Title: TRA2B, Transformer 2 beta homolog, Chlorocebus sabaeus

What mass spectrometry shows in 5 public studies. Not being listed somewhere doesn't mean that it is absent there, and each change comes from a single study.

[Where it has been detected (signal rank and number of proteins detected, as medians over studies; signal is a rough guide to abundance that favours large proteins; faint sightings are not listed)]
- COS-7 cells: rank 710 of 7900 (1 study)
- Vero E6 cells (Chlorocebus sabaeus with Severe acute respiratory syndrome coronavirus 2): rank 720 of 4300 (4 studies, 420 to 1800)
- Vero E6 cells: rank 1100 of 5100 (2 studies, 650 to 1600)